Caenorhabditis elegans gst-28 – Glutathione S-Transferase [Q9NAB2]

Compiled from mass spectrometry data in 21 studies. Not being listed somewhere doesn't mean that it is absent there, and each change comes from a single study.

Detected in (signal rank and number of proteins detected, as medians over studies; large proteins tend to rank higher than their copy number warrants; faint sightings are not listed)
- dauer larva; rank 790 of 3100 (1 study)
- whole body; rank 1200 of 5100 (5 studies, 1000 to 2800)
- larva; rank 1100 of 3300 (1 study)
- whole organism; rank 1500 of 4500 (5 studies, 1400 to 2100)
- young adult; rank 1700 of 5200 (2 studies, 1400 to 2100)
- whole animal; rank 1700 of 4700 (4 studies, 980 to 2600)
- L4 larva; rank 1100 of 1700 (1 study)
- adult worm; rank 1300 of 2100 (1 study)
- gonad; rank 1500 of 2500 (1 study)

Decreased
- adult day 10 vs adult day 1 [single whole adult Caenorhabditis elegans worms]: 2.3× (n=10)
- adult day 10 vs adult day 5 [single whole adult Caenorhabditis elegans worms]: 2.1× (n=10)
- L3 larvae (exiting dauer) vs dauer larvae [whole daf-2(e1370) mutant Caenorhabditis elegans larvae]: 2.1× (n=3)
- ufd-3 mutant vs wild type [whole Caenorhabditis elegans worms]: 2.2× (n=3)
- day 5 vs day 1 of adulthood, wild type [whole adult C. elegans worms]: 2.1× (n=4)
- adult day 12 vs adult day 2, both control RNAi [whole adult Caenorhabditis elegans worms fed E. coli HT115]: 3× (n=5)

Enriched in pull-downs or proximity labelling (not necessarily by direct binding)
- Sip1 pull-down vs pre-immune serum control, at 37 °C [antiserum co-immunoprecipitations from lysate of mixed-stage Caenorhabditis elegans worms]: quantified only in Sip1 37 °C (n=3)
- Hsp16.2 pull-down vs pre-immune serum control, at 37 °C [antiserum co-immunoprecipitations from lysate of mixed-stage Caenorhabditis elegans worms]: quantified only in Hsp16.2 37 °C (n=3)